**Compounds identified in baseline blood plasma from older adults in a human Alzheimer's disease cohort**

Blood plasma was collected at the baseline visit from older adults in a cohort study of aging and Alzheimer's disease, which includes people with normal cognition, mild cognitive impairment and dementia. The samples were analysed by untargeted liquid chromatography–tandem mass spectrometry, and compounds were named by matching their fragment spectra to reference libraries.

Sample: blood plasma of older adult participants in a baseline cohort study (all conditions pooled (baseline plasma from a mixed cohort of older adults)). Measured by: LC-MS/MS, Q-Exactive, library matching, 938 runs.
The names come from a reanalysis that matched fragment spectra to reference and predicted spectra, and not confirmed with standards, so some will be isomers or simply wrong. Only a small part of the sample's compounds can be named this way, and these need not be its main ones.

• Phenylacetylglutamine  found in 876 of 938 runs
• Kynurenine  found in 822 of 938 runs
• Methionine  found in 816 of 938 runs
• Asp-Phe  found in 731 of 938 runs
• Arginine  found in 699 of 938 runs
• Hypaphorine  found in 630 of 938 runs
• Glutamine  found in 617 of 938 runs
• CAR 2:0  found in 607 of 938 runs
• Piperine  found in 397 of 938 runs
• Pantothenic acid  found in 353 of 938 runs
• Uric acid  found in 331 of 938 runs
• Citric acid  found in 324 of 938 runs
• Tyrosine  found in 311 of 938 runs
• Donepezil  found in 124 of 938 runs
• Glu-Tyr  found in 114 of 938 runs
• Histidine  found in 114 of 938 runs
• Acetaminophen  found in 110 of 938 runs
• Phenylalanyl-tryptophan  found in 95 of 938 runs
• Tryptophan  found in 93 of 938 runs
• Acetaminophen sulfate  found in 83 of 938 runs
• Threohydrobupropion  found in 63 of 938 runs
• Glycyl-Valine  found in 60 of 938 runs
• Citalopram  found in 55 of 938 runs
• Glutamic acid  found in 48 of 938 runs
• Cystine  found in 47 of 938 runs

Several compounds are medications or their breakdown products rather than endogenous metabolites: donepezil, a cholinesterase inhibitor prescribed for Alzheimer's disease, acetaminophen and its sulfate conjugate, the antidepressant citalopram, and threohydrobupropion, a metabolite of bupropion. These were found in far fewer runs than the most widely detected amino acids, such as methionine, arginine and glutamine, which fits their use by only some participants. Phenylacetylglutamine, the most widely detected compound, is made by the host from phenylacetate produced by gut bacteria, while piperine and hypaphorine come from foods such as black pepper and legumes.